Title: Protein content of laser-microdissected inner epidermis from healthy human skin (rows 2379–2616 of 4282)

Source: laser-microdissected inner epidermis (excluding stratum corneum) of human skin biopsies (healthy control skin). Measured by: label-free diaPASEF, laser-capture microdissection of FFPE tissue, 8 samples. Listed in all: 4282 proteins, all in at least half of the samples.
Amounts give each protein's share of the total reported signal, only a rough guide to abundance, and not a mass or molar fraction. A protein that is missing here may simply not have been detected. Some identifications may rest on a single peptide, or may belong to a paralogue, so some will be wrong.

Phosphatidylinositol 5-phosphate 4-kinase type-2 gamma (PIP4K2C) [Q8TBX8]: 49 ppm; Beta-arrestin-1 (ARRB1) [P49407]: 49 ppm; Nucleoporin Nup43 (NUP43) [Q8NFH3]: 49 ppm; Ubiquitin-protein ligase E3A (UBE3A) [Q05086]: 49 ppm, seen in 7 of 8; Matrilin-2 (MATN2) [O00339]: 49 ppm, seen in 7 of 8; Metaxin-2 (MTX2) [O75431]: 49 ppm; Signal transducer and activator of transcription 6 (STAT6) [P42226]: 49 ppm; Importin-9 (IPO9) [Q96P70]: 49 ppm; Nucleoporin p54 (NUP54) [Q7Z3B4]: 49 ppm.
Negative elongation factor A (NELFA) [Q9H3P2]: 49 ppm, seen in 7 of 8; Methyltransferase-like 26 (METTL26) [Q96S19]: 49 ppm; Alpha-adducin (ADD1) [P35611]: 49 ppm; Ras-related protein Rab-8A (RAB8A) [P61006]: 49 ppm; Methyl-CpG-binding protein 2 (MECP2) [P51608]: 49 ppm; Alpha-1,3/1,6-mannosyltransferase ALG2 (ALG2) [Q9H553]: 49 ppm, seen in 7 of 8; F-box only protein 22 (FBXO22) [Q8NEZ5]: 49 ppm; Alpha-1-antichymotrypsin (SERPINA3) [P01011]: 49 ppm, seen in 7 of 8; Serine palmitoyltransferase 1 (SPTLC1) [O15269]: 49 ppm.
Bifunctional peptidase and (3S)-lysyl hydroxylase JMJD7 (JMJD7) [P0C870]: 49 ppm; Serine/arginine-rich splicing factor 9 (SRSF9) [Q13242]: 49 ppm, seen in 6 of 8; Protein transport protein Sec61 subunit alpha isoform 1 (SEC61A1) [P61619]: 49 ppm, seen in 7 of 8; Disintegrin and metalloproteinase domain-containing protein 17 (ADAM17) [P78536]: 49 ppm; EARP and GARP complex-interacting protein 1 (EIPR1) [Q53HC9]: 49 ppm, seen in 7 of 8; Heat shock 70 kDa protein 14 (HSPA14) [Q0VDF9]: 49 ppm; Ubiquitin conjugation factor E4 A (UBE4A) [Q14139]: 49 ppm; Dual specificity protein phosphatase 3 (DUSP3) [P51452]: 49 ppm; DNA ligase 3 (LIG3) [P49916]: 48 ppm.
Cleavage stimulation factor subunit 1 (CSTF1) [Q05048]: 48 ppm; Neurogenic locus notch homolog protein 3 (NOTCH3) [Q9UM47]: 48 ppm, seen in 7 of 8; Aminoacylase-1 (ACY1) [Q03154]: 48 ppm; Histone acetyltransferase type B catalytic subunit (HAT1) [O14929]: 48 ppm; HLA class I histocompatibility antigen, alpha chain E (HLA-E) [P13747]: 48 ppm, seen in 7 of 8; Protein CutA (CUTA) [O60888]: 48 ppm, seen in 5 of 8; NADH dehydrogenase [ubiquinone] 1 alpha subcomplex subunit 6 (NDUFA6) [P56556]: 48 ppm; Large ribosomal subunit protein bL17m (MRPL17) [Q9NRX2]: 48 ppm; Sepiapterin reductase (SPR) [P35270]: 48 ppm.
tRNA methyltransferase 10 homolog C (TRMT10C) [Q7L0Y3]: 48 ppm; Transportin-3 (TNPO3) [Q9Y5L0]: 48 ppm; Leucine-rich repeat flightless-interacting protein 2 (LRRFIP2) [Q9Y608]: 48 ppm; LLGL scribble cell polarity complex component 2 (LLGL2) [Q6P1M3]: 48 ppm, seen in 7 of 8; N-alpha-acetyltransferase 25, NatB auxiliary subunit (NAA25) [Q14CX7]: 48 ppm; Vacuolar protein sorting-associated protein 52 homolog (VPS52) [Q8N1B4]: 48 ppm; 3-ketoacyl-CoA thiolase, mitochondrial (ACAA2) [P42765]: 48 ppm; Propionyl-CoA carboxylase alpha chain, mitochondrial (PCCA) [P05165]: 48 ppm; CDK5 regulatory subunit-associated protein 3 (CDK5RAP3) [Q96JB5]: 48 ppm.
Pseudouridylate synthase 1 homolog (PUS1) [Q9Y606]: 48 ppm; Acetyl-CoA carboxylase 1 (ACACA) [Q13085]: 48 ppm, seen in 7 of 8; NADH dehydrogenase [ubiquinone] iron-sulfur protein 5 (NDUFS5) [O43920]: 48 ppm, seen in 7 of 8; E3 ubiquitin-protein ligase RNF126 (RNF126) [Q9BV68]: 48 ppm, seen in 7 of 8; Ethanolamine-phosphate cytidylyltransferase (PCYT2) [Q99447]: 48 ppm; Collagen alpha-1(XIV) chain (COL14A1) [Q05707]: 48 ppm, seen in 6 of 8; NADH dehydrogenase [ubiquinone] 1 alpha subcomplex subunit 12 (NDUFA12) [Q9UI09]: 47 ppm; All-trans-retinol 13,14-reductase (RETSAT) [Q6NUM9]: 47 ppm; Pre-mRNA-splicing factor SYF1 (XAB2) [Q9HCS7]: 47 ppm.
Beta-1-syntrophin (SNTB1) [Q13884]: 47 ppm, seen in 7 of 8; Elongation factor Ts, mitochondrial (TSFM) [P43897]: 47 ppm; Small ribosomal subunit protein uS9m (MRPS9) [P82933]: 47 ppm, seen in 6 of 8; SWI/SNF-related matrix-associated actin-dependent regulator of chromatin subfamily A member 4 (SMARCA4) [P51532]: 47 ppm, seen in 7 of 8; Beta-adrenergic receptor kinase 1 (GRK2) [P25098]: 47 ppm; Protein Dr1 (DR1) [Q01658]: 47 ppm, seen in 7 of 8; Sister chromatid cohesion protein PDS5 homolog A (PDS5A) [Q29RF7]: 47 ppm; Tyrosine-protein kinase JAK1 (JAK1) [P23458]: 47 ppm; CD2 antigen cytoplasmic tail-binding protein 2 (CD2BP2) [O95400]: 47 ppm, seen in 7 of 8.
Unconventional myosin-Ib (MYO1B) [O43795]: 47 ppm, seen in 7 of 8; Bridging integrator 3 (BIN3) [Q9NQY0]: 47 ppm, seen in 7 of 8; Vacuolar protein sorting-associated protein 51 homolog (VPS51) [Q9UID3]: 47 ppm; Signal recognition particle subunit SRP54 (SRP54) [P61011]: 47 ppm; Vinexin (SORBS3) [O60504]: 47 ppm; U4/U6 small nuclear ribonucleoprotein Prp4 (PRPF4) [O43172]: 47 ppm; DnaJ homolog subfamily C member 11 (DNAJC11) [Q9NVH1]: 47 ppm, seen in 7 of 8; 3-hydroxyisobutyrate dehydrogenase, mitochondrial (HIBADH) [P31937]: 47 ppm; Serine/threonine-protein kinase 26 (STK26) [Q9P289]: 47 ppm.
Prostaglandin reductase 2 (PTGR2) [Q8N8N7]: 47 ppm; Eukaryotic translation initiation factor 4 gamma 3 (EIF4G3) [O43432]: 47 ppm, seen in 7 of 8; Ubiquitin-protein ligase E3C (UBE3C) [Q15386]: 47 ppm; Serine/threonine-protein kinase MRCK gamma (CDC42BPG) [Q6DT37]: 47 ppm; Integrin alpha-V (ITGAV) [P06756]: 47 ppm; Golgi apparatus protein 1 (GLG1) [Q92896]: 47 ppm, seen in 7 of 8; RNA-binding motif, single-stranded-interacting protein 1 (RBMS1) [P29558]: 47 ppm; Plexin domain-containing protein 2 (PLXDC2) [Q6UX71]: 47 ppm; WAS/WASL-interacting protein family member 2 (WIPF2) [Q8TF74]: 47 ppm, seen in 6 of 8.
Glycerol kinase (GK) [P32189]: 47 ppm, seen in 7 of 8; General transcription factor 3C polypeptide 4 (GTF3C4) [Q9UKN8]: 47 ppm, seen in 7 of 8; Protein MON2 homolog (MON2) [Q7Z3U7]: 47 ppm; Maleylacetoacetate isomerase (GSTZ1) [O43708]: 46 ppm; Transmembrane emp24 domain-containing protein 4 (TMED4) [Q7Z7H5]: 46 ppm, seen in 5 of 8; BTB/POZ domain-containing protein KCTD12 (KCTD12) [Q96CX2]: 46 ppm; F-box only protein 3 (FBXO3) [Q9UK99]: 46 ppm; Cytokine-like nuclear factor N-PAC (GLYR1) [Q49A26]: 46 ppm, seen in 7 of 8; DNA topoisomerase 1 (TOP1) [P11387]: 46 ppm.
Ras-related protein Rab-38 (RAB38) [P57729]: 46 ppm; Cytotoxic granule associated RNA binding protein TIA1 (TIA1) [P31483]: 46 ppm, seen in 7 of 8; Tripartite motif-containing protein 16 (TRIM16) [O95361]: 46 ppm, seen in 7 of 8; Lysine-specific histone demethylase 1A (KDM1A) [O60341]: 46 ppm, seen in 7 of 8; BRISC complex subunit Abraxas 2 (ABRAXAS2) [Q15018]: 46 ppm; Sorting nexin-18 (SNX18) [Q96RF0]: 46 ppm; Stromal membrane-associated protein 2 (SMAP2) [Q8WU79]: 46 ppm, seen in 7 of 8; NHL repeat-containing protein 2 (NHLRC2) [Q8NBF2]: 46 ppm; Cullin-4B (CUL4B) [Q13620]: 46 ppm.
PGAP2-interacting protein (CWH43) [Q9H720]: 46 ppm; Cyclin-G-associated kinase (GAK) [O14976]: 46 ppm; Signal recognition particle receptor subunit alpha (SRPRA) [P08240]: 46 ppm; Differentially expressed in FDCP 6 homolog (DEF6) [Q9H4E7]: 46 ppm, seen in 7 of 8; UPF0488 protein C8orf33 (C8orf33) [Q9H7E9]: 46 ppm; MICOS complex subunit MIC25 (CHCHD6) [Q9BRQ6]: 46 ppm; General transcription factor IIF subunit 1 (GTF2F1) [P35269]: 46 ppm, seen in 7 of 8; Exosome complex component RRP43 (EXOSC8) [Q96B26]: 46 ppm; Ankyrin-1 (ANK1) [P16157]: 46 ppm.
Dual specificity mitogen-activated protein kinase kinase 1 (MAP2K1) [Q02750]: 46 ppm; Protein FAM83F (FAM83F) [Q8NEG4]: 46 ppm; Geranylgeranyl transferase type-2 subunit alpha (RABGGTA) [Q92696]: 46 ppm; Peptidyl-prolyl cis-trans isomerase FKBP5 (FKBP5) [Q13451]: 46 ppm; Ribosyldihydronicotinamide dehydrogenase [quinone] (NQO2) [P16083]: 45 ppm, seen in 5 of 8; Transcriptional repressor p66-alpha (GATAD2A) [Q86YP4]: 45 ppm; Protein FAM98C (FAM98C) [Q17RN3]: 45 ppm, seen in 6 of 8; LanC-like protein 2 (LANCL2) [Q9NS86]: 45 ppm; Ribulose-phosphate 3-epimerase (RPE) [Q96AT9]: 45 ppm, seen in 5 of 8.
PR domain zinc finger protein 1 (PRDM1) [O75626]: 45 ppm, seen in 6 of 8; Peptidyl-prolyl cis-trans isomerase G (PPIG) [Q13427]: 45 ppm, seen in 7 of 8; Leucine-rich repeat-containing protein 40 (LRRC40) [Q9H9A6]: 45 ppm; Plasmolipin (PLLP) [Q9Y342]: 45 ppm, seen in 6 of 8; ATP-dependent DNA/RNA helicase DHX36 (DHX36) [Q9H2U1]: 45 ppm; RNA-binding protein 42 (RBM42) [Q9BTD8]: 45 ppm; Armadillo repeat-containing protein 8 (ARMC8) [Q8IUR7]: 45 ppm, seen in 7 of 8; Ephrin-B1 (EFNB1) [P98172]: 45 ppm; Dr1-associated corepressor (DRAP1) [Q14919]: 45 ppm.
Vacuolar protein sorting-associated protein 28 homolog (VPS28) [Q9UK41]: 45 ppm; Putative hydrolase DDAH2 (DDAH2) [O95865]: 45 ppm; Pleckstrin homology domain-containing family A member 5 (PLEKHA5) [Q9HAU0]: 45 ppm; Glia-derived nexin (SERPINE2) [P07093]: 45 ppm, seen in 4 of 8; A-kinase anchor protein 1, mitochondrial (AKAP1) [Q92667]: 45 ppm, seen in 7 of 8; Peptidyl-prolyl cis-trans isomerase NIMA-interacting 1 (PIN1) [Q13526]: 45 ppm, seen in 6 of 8; RNA-binding protein NOB1 (NOB1) [Q9ULX3]: 45 ppm; Golgi to ER traffic protein 4 homolog (GET4) [Q7L5D6]: 45 ppm, seen in 7 of 8; Nuclear envelope pore membrane protein POM 121C (POM121C) [A8CG34]: 45 ppm.
Transcription and mRNA export factor ENY2 (ENY2) [Q9NPA8]: 45 ppm, seen in 7 of 8; THO complex subunit 2 (THOC2) [Q8NI27]: 45 ppm; Rho guanine nucleotide exchange factor 5 (ARHGEF5) [Q12774]: 45 ppm; Cocaine esterase (CES2) [O00748]: 45 ppm, seen in 7 of 8; Phosphofurin acidic cluster sorting protein 1 (PACS1) [Q6VY07]: 45 ppm, seen in 6 of 8; SWI/SNF-related matrix-associated actin-dependent regulator of chromatin subfamily A member 2 (SMARCA2) [P51531]: 45 ppm; Keratinocyte differentiation-associated protein (KRTDAP) [P60985]: 45 ppm, seen in 7 of 8; Ribonuclease P protein subunit p30 (RPP30) [P78346]: 45 ppm; F-actin-uncapping protein LRRC16A (CARMIL1) [Q5VZK9]: 45 ppm.
Regulator of microtubule dynamics protein 3 (RMDN3) [Q96TC7]: 45 ppm, seen in 7 of 8; Ras-related protein Rab-13 (RAB13) [P51153]: 45 ppm; FK506-binding protein 15 (FKBP15) [Q5T1M5]: 45 ppm; PEST proteolytic signal-containing nuclear protein (PCNP) [Q8WW12]: 45 ppm; Guanine nucleotide exchange factor MSS4 (RABIF) [P47224]: 44 ppm, seen in 7 of 8; Calumenin (CALU) [O43852]: 44 ppm; Rab GTPase-binding effector protein 2 (RABEP2) [Q9H5N1]: 44 ppm, seen in 7 of 8; Disheveled-associated activator of morphogenesis 1 (DAAM1) [Q9Y4D1]: 44 ppm; Nucleoporin NUP188 (NUP188) [Q5SRE5]: 44 ppm, seen in 7 of 8.
Translocation protein SEC63 homolog (SEC63) [Q9UGP8]: 44 ppm; Forkhead box protein K1 (FOXK1) [P85037]: 44 ppm, seen in 6 of 8; Protein CDV3 homolog (CDV3) [Q9UKY7]: 44 ppm, seen in 7 of 8; Pyruvate dehydrogenase phosphatase regulatory subunit, mitochondrial (PDPR) [Q8NCN5]: 44 ppm; Protein mab-21-like 4 (MAB21L4) [Q08AI8]: 44 ppm; General transcription factor 3C polypeptide 2 (GTF3C2) [Q8WUA4]: 44 ppm, seen in 7 of 8; Large ribosomal subunit protein bL9m (MRPL9) [Q9BYD2]: 44 ppm, seen in 7 of 8; Transportin-2 (TNPO2) [O14787]: 44 ppm; WD repeat-containing protein 91 (WDR91) [A4D1P6]: 44 ppm.
Vesicle transport through interaction with t-SNAREs homolog 1A (VTI1A) [Q96AJ9]: 44 ppm; Probable rRNA-processing protein EBP2 (EBNA1BP2) [Q99848]: 44 ppm; Thioredoxin reductase 1, cytoplasmic (TXNRD1) [Q16881]: 44 ppm; Alanyl-tRNA editing protein Aarsd1 (AARSD1) [Q9BTE6]: 44 ppm; Nuclear distribution protein nudE homolog 1 (NDE1) [Q9NXR1]: 44 ppm; Axin interactor, dorsalization-associated protein (AIDA) [Q96BJ3]: 44 ppm; Ribosome biogenesis protein BRX1 homolog (BRIX1) [Q8TDN6]: 44 ppm; Tensin-4 (TNS4) [Q8IZW8]: 44 ppm; SH2/SH3 adapter protein NCK1 (NCK1) [P16333]: 44 ppm, seen in 7 of 8.
Crooked neck-like protein 1 (CRNKL1) [Q9BZJ0]: 44 ppm, seen in 6 of 8; AT-rich interactive domain-containing protein 2 (ARID2) [Q68CP9]: 44 ppm, seen in 6 of 8; Branched-chain-amino-acid aminotransferase, mitochondrial (BCAT2) [O15382]: 44 ppm; Guanine nucleotide-binding protein subunit alpha-15 (GNA15) [P30679]: 44 ppm, seen in 7 of 8; La-related protein 1B (LARP1B) [Q659C4]: 44 ppm, seen in 5 of 8; Mitochondrial Rho GTPase 1 (RHOT1) [Q8IXI2]: 44 ppm; LIM domain-containing protein ajuba (AJUBA) [Q96IF1]: 44 ppm; Intersectin-2 (ITSN2) [Q9NZM3]: 44 ppm; DNA polymerase delta subunit 2 (POLD2) [P49005]: 44 ppm, seen in 6 of 8.
Polypeptide N-acetylgalactosaminyltransferase 1 (GALNT1) [Q10472]: 44 ppm, seen in 7 of 8; COMM domain-containing protein 4 (COMMD4) [Q9H0A8]: 44 ppm; Arginine and glutamate-rich protein 1 (ARGLU1) [Q9NWB6]: 44 ppm, seen in 7 of 8; Enoyl-[acyl-carrier-protein] reductase, mitochondrial (MECR) [Q9BV79]: 44 ppm; WASH complex subunit 5 (WASHC5) [Q12768]: 43 ppm; A-kinase anchor protein 13 (AKAP13) [Q12802]: 43 ppm; Pyruvate carboxylase, mitochondrial (PC) [P11498]: 43 ppm, seen in 5 of 8; NADH dehydrogenase [ubiquinone] iron-sulfur protein 6, mitochondrial (NDUFS6) [O75380]: 43 ppm; Putative peptidyl-tRNA hydrolase PTRHD1 (PTRHD1) [Q6GMV3]: 43 ppm, seen in 7 of 8.
Mitogen-activated protein kinase kinase kinase kinase 5 (MAP4K5) [Q9Y4K4]: 43 ppm; U2 small nuclear ribonucleoprotein B'' (SNRPB2) [P08579]: 43 ppm; Small ribosomal subunit protein bS6m (MRPS6) [P82932]: 43 ppm, seen in 5 of 8; Liprin-beta-2 (PPFIBP2) [Q8ND30]: 43 ppm; Actin-related protein 10 (ACTR10) [Q9NZ32]: 43 ppm; Mevalonate kinase (MVK) [Q03426]: 43 ppm; Iroquois-class homeodomain protein IRX-3 (IRX3) [P78415]: 43 ppm, seen in 6 of 8; GTP-binding protein Rheb (RHEB) [Q15382]: 43 ppm; Activating signal cointegrator 1 complex subunit 3 (ASCC3) [Q8N3C0]: 43 ppm, seen in 7 of 8.
Oxaloacetate tautomerase FAHD2A, mitochondrial (FAHD2A) [Q96GK7]: 43 ppm; 7SK snRNA methylphosphate capping enzyme (MEPCE) [Q7L2J0]: 43 ppm, seen in 7 of 8; Protein kinase C and casein kinase substrate in neurons protein 3 (PACSIN3) [Q9UKS6]: 43 ppm; 2-hydroxyacyl-CoA lyase 2 (ILVBL) [A1L0T0]: 43 ppm; Oxygen-dependent coproporphyrinogen-III oxidase, mitochondrial (CPOX) [P36551]: 43 ppm, seen in 7 of 8; DCC-interacting protein 13-beta (APPL2) [Q8NEU8]: 43 ppm; Inositol 1,4,5-trisphosphate-gated calcium channel ITPR2 (ITPR2) [Q14571]: 43 ppm; DNA-directed RNA polymerase II subunit RPB1 (POLR2A) [P24928]: 43 ppm; Protein TANC1 (TANC1) [Q9C0D5]: 43 ppm.
DNA replication licensing factor MCM4 (MCM4) [P33991]: 43 ppm, seen in 7 of 8; Prefoldin subunit 3 (VBP1) [P61758]: 43 ppm; Protein numb homolog (NUMB) [P49757]: 43 ppm, seen in 6 of 8; ATPase family gene 2 protein homolog A (AFG2A) [Q8NB90]: 43 ppm; Vacuolar protein sorting-associated protein 16 homolog (VPS16) [Q9H269]: 43 ppm; Rho-associated protein kinase 2 (ROCK2) [O75116]: 43 ppm, seen in 7 of 8; Zinc finger protein 385A (ZNF385A) [Q96PM9]: 43 ppm; Calcyclin-binding protein (CACYBP) [Q9HB71]: 43 ppm, seen in 7 of 8; Beta-hexosaminidase subunit alpha (HEXA) [P06865]: 43 ppm.
Collagen alpha-1(XII) chain (COL12A1) [Q99715]: 42 ppm, seen in 7 of 8; Thrombomodulin (THBD) [P07204]: 42 ppm, seen in 7 of 8; Chitinase-3-like protein 1 (CHI3L1) [P36222]: 42 ppm, seen in 6 of 8; U6 snRNA-associated Sm-like protein LSm5 (LSM5) [Q9Y4Y9]: 42 ppm; Transcription elongation factor SPT5 (SUPT5H) [O00267]: 42 ppm; Ubiquitin carboxyl-terminal hydrolase 47 (USP47) [Q96K76]: 42 ppm; U3 small nucleolar RNA-interacting protein 2 (RRP9) [O43818]: 42 ppm, seen in 7 of 8; Ribosomal RNA small subunit methyltransferase NEP1 (EMG1) [Q92979]: 42 ppm, seen in 6 of 8; Zinc finger CCCH domain-containing protein 11A (ZC3H11A) [O75152]: 42 ppm.
Brain acid soluble protein 1 (BASP1) [P80723]: 42 ppm; Calcium/calmodulin-dependent protein kinase type 1D (CAMK1D) [Q8IU85]: 42 ppm, seen in 7 of 8; Receptor-interacting serine/threonine-protein kinase 1 (RIPK1) [Q13546]: 42 ppm; Procollagen galactosyltransferase 1 (COLGALT1) [Q8NBJ5]: 42 ppm, seen in 7 of 8; Ubiquitin-associated protein 2 (UBAP2) [Q5T6F2]: 42 ppm; Protein LSM14 homolog A (LSM14A) [Q8ND56]: 42 ppm; DIS3-like exonuclease 2 (DIS3L2) [Q8IYB7]: 42 ppm; Ankyrin repeat and KH domain-containing protein 1 (ANKHD1) [Q8IWZ3]: 42 ppm, seen in 7 of 8; N-acetylgalactosamine kinase (GALK2) [Q01415]: 42 ppm.
D-beta-hydroxybutyrate dehydrogenase, mitochondrial (BDH1) [Q02338]: 42 ppm; Small ribosomal subunit protein mS22 (MRPS22) [P82650]: 42 ppm; Rab3 GTPase-activating protein non-catalytic subunit (RAB3GAP2) [Q9H2M9]: 42 ppm; Protein cholesin (CHLSN) [Q9BRJ6]: 42 ppm, seen in 7 of 8.